**HSPA4L (Heat shock protein family A (Hsp70) member 4 like) in Felis catus [A0ABI7XGG8]**

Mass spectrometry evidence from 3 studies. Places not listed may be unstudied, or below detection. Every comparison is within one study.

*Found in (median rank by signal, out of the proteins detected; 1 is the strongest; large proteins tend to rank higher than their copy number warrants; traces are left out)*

* brain [#200 of 1300 (1 study)]
* oocytes [#540 of 3200 (1 study)]
* renal cortex [#550 of 2600 (1 study)]
* renal medulla [#700 of 2400 (1 study)]